Bos taurus ISOC1 – Isochorismatase domain-containing protein 1

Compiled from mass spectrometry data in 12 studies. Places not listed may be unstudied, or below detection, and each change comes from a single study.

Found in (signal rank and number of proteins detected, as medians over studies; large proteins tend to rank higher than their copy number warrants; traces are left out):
submandibular gland	rank 510 of 3100 (1 study)
kidney	rank 730 of 5200 (1 study)
granulosa cells	rank 860 of 4100 (1 study)
testis	rank 1000 of 4400 (1 study)
liver	rank 440 of 720 (1 study)
anterior pituitary	rank 1400 of 3800 (1 study)
embryo	rank 980 of 1700 (1 study)
sperm	rank 1700 of 2500 (1 study)
myoblasts	rank 2400 of 4800 (1 study)

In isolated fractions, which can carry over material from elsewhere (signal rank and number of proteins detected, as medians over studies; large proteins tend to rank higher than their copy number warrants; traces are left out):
lens cortex, insoluble fraction	rank 310 of 1200 (1 study)

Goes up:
estrous cycle day 8-12 vs day 5-7, in corpus luteum of German Fleckvieh dairy cows: 1.7× (n=8)

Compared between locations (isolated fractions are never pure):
endometrium vs oviduct, in Bos taurus decellularized extracellular matrix: 2.3× higher (n=10)
outer cortex region 1 vs outer cortex region 2, in insoluble fraction of lens cortex fiber cells from bovine lenses: 2× lower (n=4)